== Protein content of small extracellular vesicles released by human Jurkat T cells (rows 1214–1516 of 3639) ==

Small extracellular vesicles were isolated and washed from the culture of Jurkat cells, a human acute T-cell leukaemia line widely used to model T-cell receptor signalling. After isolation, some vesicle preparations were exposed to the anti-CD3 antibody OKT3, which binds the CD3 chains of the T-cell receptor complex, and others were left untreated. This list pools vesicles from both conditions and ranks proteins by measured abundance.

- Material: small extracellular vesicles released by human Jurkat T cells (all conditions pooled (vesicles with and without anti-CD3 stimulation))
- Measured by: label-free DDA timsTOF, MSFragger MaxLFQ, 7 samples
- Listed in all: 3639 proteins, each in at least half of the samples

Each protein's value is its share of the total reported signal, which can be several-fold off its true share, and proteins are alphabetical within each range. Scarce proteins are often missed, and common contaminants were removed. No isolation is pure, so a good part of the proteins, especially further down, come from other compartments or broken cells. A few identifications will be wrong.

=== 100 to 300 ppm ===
ACP1 (Low molecular weight phosphotyrosine protein phosphatase): known location: cytoplasm; ACTR10 (Actin-related protein 10): known location: cytoplasm and cytoskeleton; ANKFY1 (Rabankyrin-5): known location: cytoplasm and endosome membrane; ANO6 (Anoctamin-6): known location: cell membrane; AP2S1 (AP-2 complex subunit sigma): known location: cell membrane and membrane; APOE (Apolipoprotein E): known location: secreted and extracellular space; ATP1A3 (Sodium/potassium-transporting ATPase subunit alpha-3): known location: cell membrane; BTF3 (Transcription factor BTF3): known location: cytoplasm and nucleus; CHST11 (Carbohydrate sulfotransferase 11): known location: Golgi; CLEC11A (C-type lectin domain family 11 member A): known location: cytoplasm and secreted; CNOT1 (CCR4-NOT transcription complex subunit 1): known location: cytoplasm and p-body; CSNK2A1 (Casein kinase II subunit alpha): known location: nucleus; CUL5 (Cullin-5): known location: nucleus; DAZAP1 (DAZ-associated protein 1): known location: cytoplasm and nucleus; DHX37 (Probable ATP-dependent RNA helicase DHX37): known location: nucleus and nucleolus; DIMT1 (Dimethyladenosine transferase): known location: nucleus and nucleoplasm; DNAJA2 (DnaJ homolog subfamily A member 2): known location: membrane; EIF1AY (Eukaryotic translation initiation factor 1A, Y-chromosomal): known location: cytoplasm; EVL (Ena/VASP-like protein): known location: cytoplasm and cytoskeleton; FBXO22 (F-box only protein 22): known location: cytoplasm and nucleus; FLII (Protein flightless-1 homolog): known location: nucleus and cytoplasm; GAR1 (H/ACA ribonucleoprotein complex subunit 1): known location: nucleus and nucleolus; GDI1 (Rab GDP dissociation inhibitor alpha): known location: cytoplasm and Golgi; HMGN4 (High mobility group nucleosome-binding domain-containing protein 4): known location: nucleus; IDE (Insulin-degrading enzyme): known location: cytoplasm and cytosol; LAIR1 (Leukocyte-associated immunoglobulin-like receptor 1): known location: cell membrane; LAT (Linker for activation of T-cells family member 1): known location: cell membrane; MAP2K1 (Dual specificity mitogen-activated protein kinase kinase 1): known location: cytoplasm and cytoskeleton; MDH1 (Malate dehydrogenase, cytoplasmic): known location: cytoplasm and cytosol.
PCID2 (PCI domain-containing protein 2): known location: cytoplasm and nucleus; PLAA (Phospholipase A-2-activating protein): known location: nucleus and cytoplasm; PRKAR2A (cAMP-dependent protein kinase type II-alpha regulatory subunit): known location: cytoplasm and cell membrane; PTER (N-acetyltaurine hydrolase): known location: cytoplasm and cytosol; QTRT2 (Queuine tRNA-ribosyltransferase accessory subunit 2): known location: cytoplasm and mitochondrion; RALY (RNA-binding protein Raly): known location: nucleus; RPS21 (Small ribosomal subunit protein eS21): known location: cytoplasm and cytosol; SEPTIN1 (Septin-1): known location: cytoplasm and cytoskeleton; TAOK1 (Serine/threonine-protein kinase TAO1): known location: cytoplasm; TMEM30A (Cell cycle control protein 50A): known location: membrane and cell membrane; TOP2B (DNA topoisomerase 2-beta): known location: nucleus and nucleolus; UBA3 (NEDD8-activating enzyme E1 catalytic subunit); VPS36 (Vacuolar protein-sorting-associated protein 36): known location: cytoplasm and endosome; ZDHHC20 (Palmitoyltransferase ZDHHC20): known location: Golgi and cell membrane.

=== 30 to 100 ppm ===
AASDHPPT (L-aminoadipate-semialdehyde dehydrogenase-phosphopantetheinyl transferase): known location: cytoplasm and cytosol; ABHD17B (Alpha/beta hydrolase domain-containing protein 17B): known location: cell membrane and recycling endosome membrane; ACIN1 (Apoptotic chromatin condensation inducer in the nucleus): known location: nucleus and nucleoplasm; ACTN1 (Alpha-actinin-1): known location: cytoplasm and cytoskeleton; ADK (Adenosine kinase): known location: nucleus and cytoplasm; ANKRD28 (Serine/threonine-protein phosphatase 6 regulatory ankyrin repeat subunit A): known location: nucleus and nucleoplasm; ANP32E (Acidic leucine-rich nuclear phosphoprotein 32 family member E): known location: cytoplasm and nucleus; AP2A1 (AP-2 complex subunit alpha-1): known location: cell membrane and membrane; AP3B1 (AP-3 complex subunit beta-1): known location: cytoplasmic vesicle and clathrin-coated vesicle membrane; AP3D1 (AP-3 complex subunit delta-1): known location: cytoplasm and Golgi; AQR (RNA helicase aquarius): known location: nucleus and nucleoplasm; ARID1A (AT-rich interactive domain-containing protein 1A): known location: nucleus; ARL2 (ADP-ribosylation factor-like protein 2): known location: mitochondrion and cytoplasm; ARL3 (ADP-ribosylation factor-like protein 3): known location: Golgi and cytoplasm; ARMC8 (Armadillo repeat-containing protein 8): known location: nucleus and cytoplasm; ASS1 (Argininosuccinate synthase): known location: cytoplasm and cytosol; ATP11C (Phospholipid-transporting ATPase IG): known location: cell membrane and endoplasmic reticulum; ATP6V1E1 (V-type proton ATPase subunit E 1): known location: apical cell membrane and cytoplasmic vesicle; ATP6V1G1 (V-type proton ATPase subunit G 1): known location: apical cell membrane; ATP6V1H (V-type proton ATPase subunit H): known location: cytoplasmic vesicle and clathrin-coated vesicle membrane; BCAS2 (Pre-mRNA-splicing factor SPF27): known location: nucleus and nucleolus; BCCIP (BRCA2 and CDKN1A-interacting protein): known location: nucleus and cytoplasm; BOLA2 (BolA-like protein 2): known location: cytoplasm and nucleus; BPNT1 (3'(2'),5'-bisphosphate nucleotidase 1); CARMIL2 (Capping protein, Arp2/3 and myosin-I linker protein 2): known location: cytoplasm and cytoskeleton; CBX3 (Chromobox protein homolog 3): known location: nucleus; CCNA2 (Cyclin-A2): known location: nucleus and cytoplasm; CD1B (T-cell surface glycoprotein CD1b): known location: cell membrane and endosome membrane; CD69 (Early activation antigen CD69): known location: cell membrane; CD99 (CD99 antigen): known location: membrane.
CDC23 (Cell division cycle protein 23 homolog); CDC27 (Cell division cycle protein 27 homolog): known location: nucleus and cytoplasm; CDK5 (Cyclin-dependent kinase 5): known location: cytoplasm and nucleus; CDKN2AIP (CDKN2A-interacting protein): known location: nucleus and nucleoplasm; CELF1 (CUGBP Elav-like family member 1): known location: nucleus and cytoplasm; CEP55 (Centrosomal protein of 55 kDa): known location: cytoplasm and cytoskeleton; CHAF1B (Chromatin assembly factor 1 subunit B): known location: nucleus and cytoplasm; CHLSN (Protein cholesin): known location: secreted; CHMP1A (Charged multivesicular body protein 1a): known location: cytoplasm and endosome membrane; CHMP2A (Charged multivesicular body protein 2a): known location: late endosome membrane and nucleus; CHUK (Inhibitor of nuclear factor kappa-B kinase subunit alpha): known location: cytoplasm and nucleus; CLIC6 (Chloride intracellular channel protein 6): known location: cytoplasm and cell membrane; CLTB (Clathrin light chain B): known location: cytoplasmic vesicle membrane and membrane; CMSS1 (Protein CMSS1); CNOT6 (CCR4-NOT transcription complex subunit 6): known location: cytoplasm and nucleus; CNOT7 (CCR4-NOT transcription complex subunit 7): known location: nucleus and cytoplasm; COLGALT1 (Procollagen galactosyltransferase 1): known location: endoplasmic reticulum; CRKL (Crk-like protein); CSNK1G2 (Casein kinase I isoform gamma-2): known location: cytoplasm and cell cortex; CUL2 (Cullin-2): known location: nucleus; DCAF7 (DDB1- and CUL4-associated factor 7): known location: cytoplasm and nucleus; DDAH2 (Putative hydrolase DDAH2): known location: cytoplasm and mitochondrion; DDHD1 (Phospholipase DDHD1): known location: cytoplasm; DDX18 (ATP-dependent RNA helicase DDX18): known location: nucleus and nucleolus; DDX23 (Probable ATP-dependent RNA helicase DDX23): known location: nucleus and chromosome; DGKA (Diacylglycerol kinase alpha): known location: cytoplasm and cytosol; DHFR (Dihydrofolate reductase): known location: mitochondrion and cytoplasm; DHX38 (Pre-mRNA-splicing factor ATP-dependent RNA helicase PRP16): known location: nucleus; DIS3 (Exosome complex exonuclease RRP44): known location: cytoplasm and nucleus; DNAJC7 (DnaJ homolog subfamily C member 7): known location: cytoplasm and nucleus.
DPP3 (Dipeptidyl peptidase 3): known location: cytoplasm and cytosol; ECPAS (Proteasome adapter and scaffold protein ECM29): known location: endoplasmic reticulum and endosome; EDC4 (Enhancer of mRNA-decapping protein 4): known location: cytoplasm and p-body; EIF1 (Eukaryotic translation initiation factor 1): known location: cytoplasm; EIF2A (Eukaryotic translation initiation factor 2A); ELAC2 (Zinc phosphodiesterase ELAC protein 2): known location: mitochondrion and nucleus; ELOC (Elongin-C): known location: nucleus; ELP1 (Elongator complex protein 1): known location: cytoplasm and nucleus; EMB (Embigin): known location: cell membrane and synapse; EML4 (Echinoderm microtubule-associated protein-like 4): known location: cytoplasm and cytoskeleton; EMP3 (Epithelial membrane protein 3): known location: membrane; EPHX2 (Bifunctional epoxide hydrolase 2): known location: cytoplasm and peroxisome; ERBIN (Erbin): known location: cell junction and hemidesmosome; EXOC4 (Exocyst complex component 4): known location: midbody and midbody ring; EXOSC6 (Exosome complex component MTR3): known location: cytoplasm and nucleus; FAM120A (Constitutive coactivator of PPAR-gamma-like protein 1): known location: cytoplasm and cell membrane; FAM98B (Protein FAM98B): known location: nucleus and cytoplasm; FANCI (Fanconi anemia group I protein): known location: nucleus and cytoplasm; FNBP1 (Formin-binding protein 1): known location: cytoplasm and cytoskeleton; FRYL (Protein furry homolog-like); FTO (Alpha-ketoglutarate-dependent dioxygenase FTO): known location: nucleus and cytoplasm; FYB1 (FYN-binding protein 1): known location: cytoplasm and nucleus; FYN (Tyrosine-protein kinase Fyn): known location: cytoplasm and nucleus; GABARAPL2 (Gamma-aminobutyric acid receptor-associated protein-like 2): known location: cytoplasmic vesicle and autophagosome; GAPVD1 (GTPase-activating protein and VPS9 domain-containing protein 1): known location: membrane and endosome; GET3 (ATPase GET3): known location: cytoplasm and endoplasmic reticulum; GIMAP7 (GTPase IMAP family member 7): known location: lipid droplet and cytoplasm; GLG1 (Golgi apparatus protein 1): known location: Golgi and cytoplasm; GLUL (Glutamine synthetase): known location: cytoplasm and cytosol; GNB1L (Guanine nucleotide-binding protein subunit beta-like protein 1): known location: cytoplasm and nucleus.
GPN1 (GPN-loop GTPase 1): known location: cytoplasm and nucleus; GRHPR (Glyoxylate reductase/hydroxypyruvate reductase); GRK6 (G protein-coupled receptor kinase 6): known location: membrane; GSK3A (Glycogen synthase kinase-3 alpha); GSTM1 (Glutathione S-transferase Mu 1): known location: cytoplasm; GTF2F1 (General transcription factor IIF subunit 1): known location: nucleus; GTF3C2 (General transcription factor 3C polypeptide 2): known location: nucleus; HADH (Hydroxyacyl-coenzyme A dehydrogenase, mitochondrial): known location: mitochondrion; HHIP (Hedgehog-interacting protein): known location: cell membrane and secreted; HNRNPUL2 (Heterogeneous nuclear ribonucleoprotein U-like protein 2): known location: nucleus; HPRT1 (Hypoxanthine-guanine phosphoribosyltransferase): known location: cytoplasm; HSPD1 (60 kDa heat shock protein, mitochondrial): known location: mitochondrion; HVCN1 (Voltage-gated hydrogen channel 1): known location: cell membrane and apical cell membrane; HYOU1 (Hypoxia up-regulated protein 1): known location: endoplasmic reticulum; IDH1 (Isocitrate dehydrogenase [NADP] cytoplasmic): known location: cytoplasm and cytosol; IGF2BP3 (Insulin-like growth factor 2 mRNA-binding protein 3): known location: nucleus and cytoplasm; IGLL5 (Immunoglobulin lambda-like polypeptide 5): known location: secreted; IL16 (Pro-interleukin-16): known location: secreted and cytoplasm; ILKAP (Integrin-linked kinase-associated serine/threonine phosphatase 2C): known location: cytoplasm; INPP4A (Inositol polyphosphate-4-phosphatase type I A): known location: early endosome membrane and recycling endosome membrane; ITM2B (Integral membrane protein 2B): known location: Golgi and cell membrane; ITPA (Inosine triphosphate pyrophosphatase): known location: cytoplasm; KDM2A (Lysine-specific demethylase 2A): known location: nucleus and nucleoplasm; KLC1 (Kinesin light chain 1): known location: cell projection and growth cone; LAMP2 (Lysosome-associated membrane glycoprotein 2): known location: lysosome and endosome membrane; LIMS1 (LIM and senescent cell antigen-like-containing domain protein 1): known location: cell junction and focal adhesion; LRBA (Lipopolysaccharide-responsive and beige-like anchor protein): known location: cell membrane and endoplasmic reticulum; LRRC57 (Leucine-rich repeat-containing protein 57): known location: membrane; LTN1 (E3 ubiquitin-protein ligase listerin): known location: cytoplasm and cytosol; LUC7L3 (Luc7-like protein 3): known location: nucleus.
MAN1A1 (Mannosyl-oligosaccharide 1,2-alpha-mannosidase IA): known location: Golgi; MAP1A (Microtubule-associated protein 1A): known location: cytoplasm and cytoskeleton; MAP3K4 (Mitogen-activated protein kinase kinase kinase 4): known location: cytoplasm and perinuclear region; MAPK14 (Mitogen-activated protein kinase 14): known location: cytoplasm and nucleus; MAPRE1 (Microtubule-associated protein RP/EB family member 1): known location: cytoplasm and cytoskeleton; MED1 (Mediator of RNA polymerase II transcription subunit 1): known location: nucleus; MED4 (Mediator of RNA polymerase II transcription subunit 4): known location: nucleus; MITD1 (MIT domain-containing protein 1): known location: late endosome membrane and midbody; MKLN1 (Muskelin): known location: cytoplasm and cytosol; MPP1 (55 kDa erythrocyte membrane protein): known location: cell membrane and cell projection; MTMR2 (Phosphatidylinositol-3,5-bisphosphate 3-phosphatase MTMR2): known location: cytoplasm and early endosome membrane; MTMR9 (Myotubularin-related protein 9): known location: cytoplasm and cell projection; MYO18A (Unconventional myosin-XVIIIa): known location: Golgi and cytoplasm; NAA50 (N-alpha-acetyltransferase 50): known location: cytoplasm and nucleus; NCAPD2 (Condensin complex subunit 1): known location: nucleus and cytoplasm; NCAPG (Condensin complex subunit 3): known location: nucleus and cytoplasm; NEDD4 (E3 ubiquitin-protein ligase NEDD4): known location: cytoplasm and nucleus; NF2 (Merlin): known location: cell projection and filopodium membrane; NIP7 (60S ribosome subunit biogenesis protein NIP7 homolog): known location: nucleus and nucleolus; NOP58 (Nucleolar protein 58): known location: nucleus and nucleolus; NUDC (Nuclear migration protein nudC): known location: cytoplasm and cytoskeleton; NUDT5 (ADP-sugar pyrophosphatase): known location: nucleus; NUP54 (Nucleoporin p54): known location: nucleus and nuclear pore complex; NUTF2 (Nuclear transport factor 2): known location: cytoplasm and cytosol; OSBP (Oxysterol-binding protein 1): known location: cytoplasm and cytosol; OSBPL8 (Oxysterol-binding protein-related protein 8): known location: endoplasmic reticulum and nucleus; PANK4 (4'-phosphopantetheine phosphatase): known location: cytoplasm; PCMT1 (Protein-L-isoaspartate(D-aspartate) O-methyltransferase): known location: cytoplasm and cytosol; PDCL3 (Phosducin-like protein 3): known location: cytoplasm and perinuclear region; PDPK1 (3-phosphoinositide-dependent protein kinase 1): known location: cytoplasm and nucleus.
PFN2 (Profilin-2): known location: cytoplasm and cytoskeleton; PHF5A (PHD finger-like domain-containing protein 5A): known location: nucleus; PLSCR1 (Phospholipid scramblase 1): known location: cell membrane and nucleus; PLSCR3 (Phospholipid scramblase 3): known location: mitochondrion and nucleus; PNP (Purine nucleoside phosphorylase): known location: cytoplasm; POLR2C (DNA-directed RNA polymerase II subunit RPB3): known location: nucleus; POLR3C (DNA-directed RNA polymerase III subunit RPC3): known location: nucleus; PON1 (Serum paraoxonase/arylesterase 1): known location: secreted and extracellular space; POP1 (Ribonucleases P/MRP protein subunit POP1): known location: nucleus and nucleolus; PPID (Peptidyl-prolyl cis-trans isomerase D): known location: cytoplasm and nucleus; PPM1G (Protein phosphatase 1G): known location: cytoplasm and membrane; PPP2R1B (Serine/threonine-protein phosphatase 2A 65 kDa regulatory subunit A beta isoform); PPP3CB (Serine/threonine-protein phosphatase 2B catalytic subunit beta isoform): known location: cytoplasm; PPP6R3 (Serine/threonine-protein phosphatase 6 regulatory subunit 3): known location: cytoplasm and nucleus; PRDX5 (Peroxiredoxin-5, mitochondrial): known location: mitochondrion and cytoplasm; PRKAA1 (5'-AMP-activated protein kinase catalytic subunit alpha-1): known location: cytoplasm and nucleus; PRKAB1 (5'-AMP-activated protein kinase subunit beta-1); PRPF31 (U4/U6 small nuclear ribonucleoprotein Prp31): known location: nucleus and cajal body; PRPF40A (Pre-mRNA-processing factor 40 homolog A): known location: nucleus; PRPSAP1 (Phosphoribosyl pyrophosphate synthase-associated protein 1); PSD4 (PH and SEC7 domain-containing protein 4): known location: cell membrane and cell projection; PSMD4 (26S proteasome non-ATPase regulatory subunit 4); PSME4 (Proteasome activator complex subunit 4): known location: cytoplasm and cytosol; PSMG3 (Proteasome assembly chaperone 3); PTP4A2 (Protein tyrosine phosphatase type IVA 2): known location: cell membrane and early endosome; PTPN2 (Tyrosine-protein phosphatase non-receptor type 2): known location: endoplasmic reticulum and nucleus; PTPRF (Receptor-type tyrosine-protein phosphatase F): known location: membrane; PUM1 (Pumilio homolog 1): known location: cytoplasm and p-body; PUS3 (tRNA pseudouridine(38/39) synthase): known location: nucleus; PYCR3 (Pyrroline-5-carboxylate reductase 3): known location: cytoplasm.
QDPR (Dihydropteridine reductase); RAB18 (Ras-related protein Rab-18): known location: endoplasmic reticulum and Golgi; RAB22A (Ras-related protein Rab-22A): known location: endosome membrane and cell membrane; RAB33A (Ras-related protein Rab-33A): known location: cell membrane; RAP1GAP2 (Rap1 GTPase-activating protein 2): known location: cytoplasm and perinuclear region; RAP2A (Ras-related protein Rap-2a): known location: midbody and cell projection; RASAL3 (RAS protein activator like-3): known location: cytoplasm and cell cortex; RB1 (Retinoblastoma-associated protein): known location: nucleus and cytoplasm; RBM8A (RNA-binding protein 8A): known location: nucleus and cytoplasm; RHEB (GTP-binding protein Rheb): known location: endomembrane system and lysosome; RHOB (Rho-related GTP-binding protein RhoB): known location: late endosome membrane and cell membrane; RHOF (Rho-related GTP-binding protein RhoF): known location: cell membrane and cytoplasm; RLIG1 (RNA ligase 1); RMND5A (E3 ubiquitin-protein transferase RMND5A): known location: nucleus and nucleoplasm; RNF20 (E3 ubiquitin-protein ligase BRE1A): known location: nucleus; RPP30 (Ribonuclease P protein subunit p30): known location: nucleus and nucleolus; RPS29 (Small ribosomal subunit protein uS14): known location: cytoplasm and cytosol; RTN3 (Reticulon-3): known location: endoplasmic reticulum and Golgi; RUFY1 (RUN and FYVE domain-containing protein 1): known location: early endosome membrane; SAE1 (SUMO-activating enzyme subunit 1): known location: nucleus; SAR1A (Small COPII coat GTPase SAR1A): known location: endoplasmic reticulum and Golgi; SCYL1 (N-terminal kinase-like protein): known location: cytoplasm and cytoskeleton; SERINC1 (Serine incorporator 1): known location: endoplasmic reticulum; SERINC3 (Serine incorporator 3): known location: cell membrane and Golgi; SERPINF1 (Pigment epithelium-derived factor): known location: secreted and melanosome; SKAP1 (Src kinase-associated phosphoprotein 1): known location: cytoplasm and nucleus; SKP1 (S-phase kinase-associated protein 1); SLC12A2 (Solute carrier family 12 member 2): known location: basolateral cell membrane; SLC16A3 (Monocarboxylate transporter 4): known location: cell membrane and basolateral cell membrane; SLC16A7 (Monocarboxylate transporter 2): known location: cell membrane and basolateral cell membrane.
SLC26A2 (Sulfate transporter): known location: cell membrane and apical cell membrane; SLC39A6 (Zinc transporter ZIP6): known location: cell membrane and cell projection; SMARCD2 (SWI/SNF-related matrix-associated actin-dependent regulator of chromatin subfamily D member 2): known location: nucleus; SMARCE1 (SWI/SNF-related matrix-associated actin-dependent regulator of chromatin subfamily E member 1): known location: nucleus; SMS (Spermine synthase); SNU13 (NHP2-like protein 1): known location: nucleus and nucleolus; SPAG1 (Sperm-associated antigen 1): known location: cytoplasm and dynein axonemal particle; SPPL2A (Signal peptide peptidase-like 2A): known location: late endosome membrane and lysosome; SRP54 (Signal recognition particle subunit SRP54): known location: nucleus and cytoplasm; SRSF10 (Serine/arginine-rich splicing factor 10): known location: nucleus and cytoplasm; SRSF6 (Serine/arginine-rich splicing factor 6): known location: nucleus; STAT1 (Signal transducer and activator of transcription 1-alpha/beta): known location: cytoplasm and nucleus; STK4 (Serine/threonine-protein kinase 4): known location: cytoplasm and nucleus; SUPT5H (Transcription elongation factor SPT5): known location: nucleus; SUPT6H (Transcription elongation factor SPT6): known location: nucleus; TBC1D10B (TBC1 domain family member 10B): known location: cytoplasm and cell membrane; THBS1 (Thrombospondin-1): known location: secreted and cell surface; THOC7 (THO complex subunit 7): known location: cytoplasm and nucleus; THRAP3 (Thyroid hormone receptor-associated protein 3): known location: nucleus and nucleoplasm; TMED9 (Transmembrane emp24 domain-containing protein 9): known location: endoplasmic reticulum and Golgi; TNFAIP3 (Tumor necrosis factor alpha-induced protein 3): known location: cytoplasm and nucleus; TRA2A (Transformer-2 protein homolog alpha): known location: nucleus; TRAF7 (E3 ubiquitin-protein ligase TRAF7): known location: cytoplasmic vesicle and cytoplasm; TRAPPC1 (Trafficking protein particle complex subunit 1): known location: Golgi and endoplasmic reticulum; TRAPPC4 (Trafficking protein particle complex subunit 4): known location: postsynaptic cell membrane and Golgi; TRIM33 (E3 ubiquitin-protein ligase TRIM33): known location: nucleus; TRMT6 (tRNA (adenine(58)-N(1))-methyltransferase non-catalytic subunit TRM6): known location: nucleus; TRRAP (Transformation/transcription domain-associated protein): known location: nucleus; TSN (Translin): known location: cytoplasm and nucleus; TSPAN15 (Tetraspanin-15): known location: cell membrane and late endosome membrane.
TSPAN9 (Tetraspanin-9): known location: membrane; TWF2 (Twinfilin-2): known location: cytoplasm and cytoskeleton; UBE2L3 (Ubiquitin-conjugating enzyme E2 L3): known location: nucleus and cytoplasm; UBE2V1 (Ubiquitin-conjugating enzyme E2 variant 1): known location: nucleus; UNC119B (Protein unc-119 homolog B): known location: cell projection and cilium; UROD (Uroporphyrinogen decarboxylase): known location: cytoplasm and cytosol; USO1 (General vesicular transport factor p115): known location: cytoplasm and cytosol; USP10 (Ubiquitin carboxyl-terminal hydrolase 10): known location: cytoplasm and nucleus; VAMP5 (Vesicle-associated membrane protein 5): known location: cell membrane and endomembrane system; VAMP7 (Vesicle-associated membrane protein 7): known location: cytoplasmic vesicle and secretory vesicle membrane; VBP1 (Prefoldin subunit 3): known location: cytoplasm and nucleus; VPS33A (Vacuolar protein sorting-associated protein 33A): known location: cytoplasmic vesicle and late endosome membrane; WARS1 (Tryptophan--tRNA ligase, cytoplasmic): known location: cytoplasm; WDR33 (pre-mRNA 3' end processing protein WDR33): known location: nucleus; WDR4 (tRNA (guanine-N(7)-)-methyltransferase non-catalytic subunit WDR4): known location: nucleus and chromosome; WDR5 (WD repeat-containing protein 5): known location: nucleus; XAB2 (Pre-mRNA-splicing factor SYF1): known location: nucleus; YIPF6 (Protein YIPF6): known location: Golgi; ZFR (Zinc finger RNA-binding protein): known location: nucleus and cytoplasm; ZYX (Zyxin): known location: cytoplasm and cytoskeleton.